Proteasome subunit beta (Os05g0187000), Oryza sativa

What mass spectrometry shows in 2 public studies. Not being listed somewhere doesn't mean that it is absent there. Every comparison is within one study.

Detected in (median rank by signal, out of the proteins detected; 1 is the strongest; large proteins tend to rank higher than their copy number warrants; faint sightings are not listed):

- seed: rank 590 of 6000 (1 study)
- leaf: rank 900 of 7700 (2 studies, 250 to 1500)

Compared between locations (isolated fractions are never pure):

- seed vs leaf [Oryza sativa]: 1.7× lower (n=3)